SF3B1 – Splicing factor 3B subunit 1 in Homo sapiens (entries 1 to 240 of 1203)

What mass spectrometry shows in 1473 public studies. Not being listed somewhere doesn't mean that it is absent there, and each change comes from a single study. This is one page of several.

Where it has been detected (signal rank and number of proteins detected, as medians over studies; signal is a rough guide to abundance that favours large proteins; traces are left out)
* urothelial tumoroids: no. 54 of 3800 (1 study)
* D283 Med cells: no. 89 of 9600 (1 study)
* acute myeloid leukemia cells: no. 60 of 4300 (1 study)
* 1BR3-hTERT cells: no. 79 of 7400 (1 study)
* TEX cells: no. 78 of 6800 (1 study)
* K029A cells: no. 91 of 6600 (1 study)
* iPSC-derived neural cells: no. 100 of 8300 (1 study)
* KYSE-270 cells: no. 100 of 8300 (1 study)
* SNU-C5 cells (Homo sapiens with Escherichia coli): no. 110 of 9100 (1 study)
* cervical squamous cell carcinoma cells: no. 93 of 6300 (1 study)
* mammary xenograft tumor (Homo sapiens with Mus musculus): no. 110 of 8100 (1 study)
* SU.86.86 cells: no. 110 of 7900 (1 study)
* OCI-Ly1 cells: no. 110 of 7900 (1 study)
* VM-Cub-1 cells: no. 61 of 2400 (1 study)
* iPSC-derived neuronal cells: no. 110 of 7600 (1 study)
* fibroblasts (Homo sapiens with Human betaherpesvirus 5): no. 110 of 6900 (1 study)
* SNU-C5 cells: no. 120 of 8000 (1 study)
* KM12L4a cells: no. 100 of 5600 (1 study)
* A549 cells (Homo sapiens with Human adenovirus C serotype 5): no. 100 of 5600 (1 study)
* embryonic stem cells: no. 120 of 7100 (6 studies, 81 to 730)
* Huh7 cells (Homo sapiens with SARS coronavirus): no. 110 of 6500 (1 study)
* 293T cells (Homo sapiens with Severe acute respiratory syndrome coronavirus 2): no. 120 of 7600 (1 study)
* T2 cells: no. 97 of 4700 (1 study)
* stem cell-derived cerebral organoids: no. 110 of 5600 (1 study)
* urothelial tumor cells: no. 88 of 3700 (1 study)
* U1 cells (Homo sapiens with Human immunodeficiency virus 1): no. 120 of 6400 (1 study)
* NALM-6 cells: no. 130 of 8100 (1 study)
* Hep3B2.1-7 cells: no. 120 of 6600 (1 study)
* naive pluripotent stem cells: no. 97 of 4300 (1 study)
* MCF7 and T47D cells: no. 130 of 7400 (1 study)
* lymphoblastoid cells: no. 92 of 3600 (2 studies, 83 to 100)
* Ewing sarcoma xenograft tumors (Homo sapiens with Mus musculus): no. 120 of 5600 (1 study)
* Patu-T cells: no. 83 of 2800 (1 study)
* Huh7 cells (Homo sapiens with MERS coronavirus): no. 130 of 6900 (1 study)
* iPS cells: no. 92 of 3400 (5 studies, 64 to 630)
* ovarian clear cell carcinoma cells: no. 130 of 6100 (1 study)
* KBM-7 cells: no. 140 of 7500 (1 study)
* SW1710 cells: no. 83 of 2500 (1 study)
* iPSC-derived retinal pigment epithelium: no. 140 of 7600 (1 study)
* LS180 cells: no. 180 of 11000 (1 study)
* GSC456 glioblastoma stem cells: no. 150 of 7000 (1 study)
* RH36 cells: no. 120 of 4300 (1 study)
* tumor pericytes: no. 140 of 5600 (1 study)
* MEL202 R625G-DEG cells: no. 160 of 7900 (1 study)
* GP2d cells: no. 140 of 6200 (1 study)
* RD cells (Homo sapiens with Enterovirus A71): no. 96 of 2600 (1 study)
* N/TERT-1 keratinocytes: no. 160 of 6900 (1 study)
* UM-UC-3 cells: no. 120 of 4100 (2 studies, 100 to 150)
* MOLT-4 cells: no. 140 of 5600 (2 studies, 120 to 170)
* SF188 cells: no. 100 of 2800 (1 study)
* embryoid bodies: no. 170 of 7200 (1 study)
* OMM2.3 cells: no. 120 of 3300 (1 study)
* Burkitt lymphoma tumor: no. 140 of 4900 (1 study)
* 293T cells: no. 150 of 5400 (2 studies, 120 to 180)
* cultured cancer cells: no. 190 of 8300 (1 study)
* 451Lu cells: no. 130 of 4000 (1 study)
* C-28/I2 cells: no. 130 of 3800 (1 study)
* OV231 cells: no. 180 of 7200 (1 study)
* bladder cancer cell lines: no. 150 of 4900 (1 study)
* SET-2 cells: no. 170 of 5900 (1 study)
* LM2 cells: no. 190 of 7400 (1 study)
* Flp-In T-REx 293 cells: no. 200 of 8300 (1 study)
* A549 cells (Homo sapiens with Simian adenovirus Y25 with Severe acute respiratory syndrome coronavirus 2): no. 170 of 6400 (1 study)
* AML blasts: no. 170 of 5800 (2 studies, 140 to 190)
* A673 cells: no. 170 of 5900 (2 studies, 88 to 250)
* TT cells: no. 200 of 8100 (1 study)
* 1321N1 cells: no. 230 of 11000 (1 study)
* COR-L24 cells: no. 200 of 8500 (1 study)
* SNU-423 cells: no. 180 of 6600 (1 study)
* endothelial cells: no. 150 of 4300 (1 study)
* KG-1a cells: no. 180 of 6000 (1 study)
* peripheral blood leukocytes: no. 150 of 4100 (1 study)
* tumor: no. 180 of 6200 (1 study)
* renal proximal tubular epithelial cells (Homo sapiens with BK polyomavirus): no. 200 of 7500 (1 study)
* renal proximal tubular epithelial cells: no. 210 of 7500 (1 study)
* MDA-MB-468 cells: no. 190 of 5600 (5 studies, 97 to 340)
* cultured breast cell line: no. 210 of 6900 (1 study)
* 1411H cells: no. 120 of 2100 (1 study)
* HaCaT cells (Homo sapiens with Human alphaherpesvirus 1): no. 190 of 5800 (1 study)
* OCI-AML5 cells: no. 190 of 5900 (1 study)
* WaGa cells (Homo sapiens with Merkel cell polyomavirus): no. 160 of 4200 (1 study)
* KG-1 cells: no. 200 of 6000 (1 study)
* HBLAK cells: no. 130 of 2400 (1 study)
* NCI-H1568 cells: no. 220 of 7200 (1 study)
* NCI-H929 cells: no. 240 of 8500 (1 study)
* HSMM-C3 cells: no. 170 of 4100 (1 study)
* PeTa cells: no. 160 of 3700 (1 study)
* ML-2 cells: no. 200 of 5800 (1 study)
* TIG-3 cells: no. 220 of 6700 (1 study)
* SK-N-BE(2) cells (Homo sapiens with Human alphaherpesvirus 3): no. 200 of 5600 (1 study)
* RERF-LC-KJ cells: no. 150 of 3300 (1 study)
* astrocytes (Homo sapiens with Human immunodeficiency virus 1 with Severe acute respiratory syndrome coronavirus 2): no. 200 of 5600 (1 study)
* giant cell tumor of bone cells: no. 230 of 7000 (1 study)
* DKFZ-BT40 cells: no. 200 of 5600 (1 study)
* NT2-D1 cells: no. 190 of 4800 (1 study)
* SIG-M5 cells: no. 210 of 5800 (1 study)
* CD34+ bone marrow cells: no. 180 of 4100 (1 study)
* PNT1A cells: no. 200 of 5300 (1 study)
* PLB-985 cells: no. 210 of 5900 (1 study)
* NCM460 cells: no. 100 of 1300 (1 study)
* peripheral blood AML blasts: no. 210 of 5500 (1 study)
* JJN-3 cells: no. 260 of 8400 (1 study)
* A549-hACE2 cells: no. 230 of 6700 (1 study)
* EOL-1 cells: no. 210 of 5900 (1 study)
* neural stem cell spheroids: no. 140 of 2600 (1 study)
* HCCLM3 cells: no. 210 of 5800 (1 study)
* A549-hACE2 cells (Homo sapiens with Severe acute respiratory syndrome coronavirus 2): no. 230 of 6700 (1 study)
* proximal tubular epithelial cells: no. 220 of 6400 (1 study)
* RC-K8 cells: no. 250 of 7800 (1 study)
* astrocytes (Homo sapiens with Severe acute respiratory syndrome coronavirus 2): no. 210 of 5600 (1 study)
* peripheral blood mononuclear cells: no. 220 of 5900 (5 studies, 190 to 1200)
* peripheral blood leukemia cells: no. 210 of 5600 (3 studies, 200 to 240)
* RS4;11 cells: no. 220 of 5800 (1 study)
* SKM-1 cells: no. 220 of 6000 (1 study)
* ERα-CALUX cells: no. 200 of 4700 (1 study)
* osteosarcoma cells: no. 240 of 7100 (1 study)
* SK-MEL-28 cells: no. 240 of 7000 (2 studies, 170 to 320)
* PL-21 cells: no. 220 of 5700 (1 study)
* HPB-ALL cells: no. 170 of 3200 (1 study)
* Expi293F cells: no. 170 of 3400 (1 study)
* pancreatic neuroendocrine neoplasm: no. 240 of 7000 (1 study)
* urothelial cells: no. 260 of 7500 (1 study)
* HEL92.1.7 cells: no. 220 of 5800 (1 study)
* urothelial cells (Homo sapiens with BK polyomavirus): no. 260 of 7500 (1 study)
* THP-1 macrophages (Homo sapiens with Vaccinia virus): no. 250 of 7200 (1 study)
* low-grade serous ovarian cancer cells: no. 170 of 3400 (1 study)
* KM12 cells: no. 220 of 5500 (2 studies, 190 to 250)
* U937 cells: no. 220 of 5400 (6 studies, 120 to 770)
* A549-ACE2 cells: no. 220 of 5700 (3 studies, 150 to 640)
* SaOS-2 cells: no. 220 of 5400 (2 studies, 190 to 250)
* DKFZ-BT66 cells: no. 230 of 5700 (1 study)
* T-REx-293 cells: no. 260 of 7100 (2 studies, 210 to 300)
* gastric cancer cell lines: no. 260 of 7500 (1 study)
* MM6 cells: no. 240 of 5900 (1 study)
* pluripotent stem cells: no. 230 of 5600 (1 study)
* A549-ACE2 cells (Homo sapiens with Severe acute respiratory syndrome coronavirus 2): no. 230 of 5700 (3 studies, 180 to 640)
* CD34+ hematopoietic stem/progenitor cells: no. 260 of 7000 (1 study)
* Caco-2 cells (Homo sapiens with Severe acute respiratory syndrome coronavirus 2): no. 220 of 5100 (4 studies, 110 to 310)
* MKL-1 cells (Homo sapiens with Merkel cell polyomavirus): no. 200 of 3900 (1 study)
* cancer cell lines: no. 260 of 6900 (2 studies, 150 to 370)
* UT-7 cells: no. 240 of 5900 (1 study)
* LS1034 cells: no. 280 of 7900 (1 study)
* pancreatic cancer cells: no. 250 of 6300 (3 studies, 110 to 570)
* CD4+CCR6+ T cells: no. 230 of 5000 (1 study)
* pericytes: no. 260 of 6500 (1 study)
* Mono-Mac-6 cells: no. 250 of 6000 (1 study)
* BPH1 cells: no. 130 of 1600 (1 study)
* HEK293T cells (Homo sapiens with Human immunodeficiency virus 1): no. 93 of 800 (1 study)
* breast cell lines: no. 160 of 2300 (1 study)
* fibroblasts (Homo sapiens with Murine respirovirus): no. 280 of 7300 (1 study)
* GAMG cells: no. 280 of 7000 (2 studies, 200 to 360)
* HFFF-TERT fibroblasts (Homo sapiens with human cytomegalovirus): no. 250 of 5800 (1 study)
* A549 cells (Homo sapiens with Influenza B virus): no. 240 of 5300 (1 study)
* P12-ICHIKAWA cells: no. 190 of 3300 (1 study)
* HFFF2 cells (Homo sapiens with Human betaherpesvirus 5): no. 280 of 6800 (1 study)
* Jurkat cells: no. 260 of 5900 (18 studies, middle half 200 to 460)
* SD-1 cells: no. 260 of 5700 (1 study)
* JeKo-1 cells: no. 250 of 5500 (1 study)
* naive T cells: no. 250 of 5400 (1 study)
* HFFF-TERT fibroblasts: no. 280 of 6900 (2 studies, 250 to 310)
* A549 cells (Homo sapiens with Influenza A virus): no. 290 of 7100 (4 studies, 210 to 1000)
* MDA-MB-435 cells: no. 150 of 2000 (1 study)
* HCT116 cells: no. 240 of 5100 (34 studies, middle half 200 to 380)
* enteroids: no. 270 of 6300 (1 study)
* induced pluripotent stem cells: no. 290 of 7000 (20 studies, middle half 180 to 420)
* LNCaP-abl cells: no. 150 of 1900 (1 study)
* iPSC-derived cardiac cells: no. 290 of 6800 (1 study)
* HFFF-TERT fibroblasts (Homo sapiens with Human betaherpesvirus 5): no. 290 of 7000 (2 studies, 180 to 400)
* memory T cells: no. 260 of 5500 (1 study)
* liver sinusoidal endothelial cells: no. 290 of 6800 (1 study)
* OCI-AML2 cells: no. 250 of 5200 (2 studies, 230 to 280)
* SW480 and SW620 cells: no. 210 of 3700 (1 study)
* MDA-MB-231-LM2 cells: no. 260 of 5600 (1 study)
* SCC13 cells: no. 230 of 4400 (1 study)
* HFFF-TERT fibroblasts (Homo sapiens with Vaccinia virus): no. 300 of 6900 (2 studies, 270 to 330)
* lentoid bodies: no. 330 of 8700 (1 study)
* nasal mucosa: no. 230 of 4000 (1 study)
* ME-1 cells: no. 280 of 5800 (1 study)
* HEK293 Flp-In cells: no. 340 of 8400 (1 study)
* HepAD38 cells: no. 240 of 4400 (1 study)
* HL-60 cells: no. 250 of 4600 (6 studies, 94 to 1200)
* CCRF-CEM cells: no. 220 of 3600 (1 study)
* RKO cells: no. 270 of 5200 (9 studies, middle half 250 to 410)
* BT-549 cells: no. 290 of 5900 (4 studies, 210 to 760)
* Hs 578T cells: no. 280 of 5600 (2 studies, 220 to 340)
* SKOV3-IP1 cells: no. 300 of 6300 (1 study)
* cerebral organoids: no. 280 of 5400 (9 studies, middle half 240 to 770)
* hESC-derived organoids: no. 320 of 7200 (1 study)
* CD4+ T cells: no. 270 of 5200 (4 studies, 170 to 400)
* medulloblastoma: no. 330 of 7700 (2 studies, 240 to 430)
* KARPAS-45 cells: no. 220 of 3400 (1 study)
* ACH-3P cells: no. 190 of 2600 (1 study)
* SUM159PT cells: no. 290 of 5600 (6 studies, 220 to 1000)
* ovarian tumor: no. 330 of 7300 (3 studies, 260 to 430)
* craniopharyngioma: no. 230 of 3600 (1 study)
* MOLT-16 cells: no. 230 of 3400 (1 study)
* HMy2.C1R cells: no. 340 of 7700 (1 study)
* fibroblasts (Homo sapiens with human cytomegalovirus): no. 320 of 6600 (1 study)
* PEER cells: no. 230 of 3400 (1 study)
* HSB-2 cells: no. 220 of 3300 (1 study)
* retinal pigment epithelium: no. 330 of 7100 (1 study)
* Ewing sarcoma cells: no. 340 of 7300 (1 study)
* HFFF2 cells: no. 320 of 6700 (1 study)
* A2780 cells: no. 310 of 6100 (4 studies, 240 to 1300)
* Huh7 cells (Homo sapiens with Severe acute respiratory syndrome coronavirus 2): no. 310 of 5900 (2 studies, 120 to 490)
* OECM-1 cells: no. 330 of 6700 (1 study)
* intestinal epithelial cell monolayers: no. 300 of 5500 (1 study)
* pluripotent stem cell-derived neurons: no. 260 of 4100 (1 study)
* NB4 cells: no. 280 of 4900 (2 studies, 200 to 370)
* HLE-B3 cells: no. 270 of 4600 (1 study)
* ALL-SIL cells: no. 230 of 3300 (1 study)
* Panc 10.05 cells: no. 300 of 5500 (1 study)
* regulatory T cells: no. 220 of 3100 (1 study)
* SUIT-2.028 cells: no. 170 of 1700 (1 study)
* NB1 cells: no. 370 of 8300 (2 studies, 200 to 540)
* OV81.2 cells: no. 350 of 7200 (1 study)
* Kasumi-1 cells: no. 280 of 4500 (3 studies, 220 to 310)
* MRC-5 cells (Homo sapiens with Simian adenovirus Y25 with Severe acute respiratory syndrome coronavirus 2): no. 320 of 5900 (1 study)
* LOUCY cells: no. 250 of 3600 (1 study)
* PEO1 cells: no. 330 of 6300 (1 study)
* SW48 cells: no. 240 of 3400 (1 study)
* Flp-In 293 cells: no. 370 of 7700 (1 study)
* dermal microvascular endothelial cells: no. 340 of 6700 (2 studies, 200 to 490)
* iPSC-derived astrocytes (Homo sapiens with JC polyomavirus): no. 370 of 7600 (1 study)
* IGROV1 cells: no. 300 of 5200 (1 study)
* CHP-212 cells: no. 180 of 1900 (1 study)
* Calu-3 cells (Homo sapiens with Severe acute respiratory syndrome coronavirus 2): no. 360 of 7400 (4 studies, 100 to 830)
* H9 embryonic stem cells: no. 290 of 4600 (1 study)
* thymus: no. 240 of 3100 (1 study)
* OCI-AML3 cells: no. 280 of 4300 (3 studies, 210 to 730)
* BxPC-3 cells: no. 250 of 3300 (3 studies, 240 to 420)
* prostate cancer cells: no. 290 of 4500 (4 studies, 180 to 670)
* RD cells: no. 380 of 7700 (2 studies, 250 to 510)
* mesangial cells: no. 360 of 6800 (1 study)
* SW1990 cells: no. 360 of 7000 (1 study)
* AC16 cells (Homo sapiens with Severe acute respiratory syndrome coronavirus 2): no. 290 of 4400 (1 study)
* SW620 cells: no. 310 of 5000 (6 studies, 210 to 580)
* conventional CD4+ T cells: no. 240 of 3000 (1 study)
* spleen: no. 250 of 3200 (1 study)
* THP-1 cells (Homo sapiens with Semliki Forest virus): no. 310 of 4900 (1 study)